Title: DHRS7B (Dehydrogenase/reductase 7B), Sus scrofa [A0A287A1V9]

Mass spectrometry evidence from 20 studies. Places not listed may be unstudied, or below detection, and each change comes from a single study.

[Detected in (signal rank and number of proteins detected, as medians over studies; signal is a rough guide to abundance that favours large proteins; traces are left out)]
  anterior pituitary cells; #910 of 6400 (1 study)
  longissimus dorsi muscle; #930 of 5100 (1 study)
  kidney; #810 of 3300 (1 study)
  pancreas; #1500 of 6500 (2 studies, 1400 to 1500)
  liver; #1100 of 3700 (2 studies, 740 to 1600)
  pancreatic ductal organoids; #1800 of 8300 (1 study)
  granulosa cells; #1100 of 3100 (1 study)
  cecum; #1200 of 3500 (1 study)
  sperm; #890 of 1800 (1 study)
  skeletal muscle; #1200 of 3000 (1 study)
  caudate nucleus; #1500 of 5100 (1 study)
  proximal colon; #1400 of 3500 (1 study)
  sperm; #1100 of 1700 (1 study)
  stomach pylorus; #1500 of 3000 (1 study)
  duodenum; #1900 of 3500 (1 study)
  cerebral cortex; #2300 of 4600 (1 study)
  heart left ventricle; #2200 of 3500 (1 study)
  pituitary gland; #3100 of 6400 (1 study)
  lung; #2700 of 4600 (1 study)
  jejunum; #2400 of 3500 (1 study)
  lung; #3300 of 6100 (1 study)
  endometrium; #3100 of 5100 (1 study)

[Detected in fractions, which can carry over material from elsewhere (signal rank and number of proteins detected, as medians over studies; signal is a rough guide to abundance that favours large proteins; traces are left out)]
  liver, microsomes; #350 of 1800 (1 study)

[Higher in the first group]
  longissimus dorsi muscle of large-body Lijiang pigs | 6 months vs 0 months old, large-body Lijiang pigs | 1.6-fold (n=3)
  longissimus dorsi muscle of small-body Lijiang pigs | 6 months vs 0 months old, small-body Lijiang pigs | 2-fold (n=3)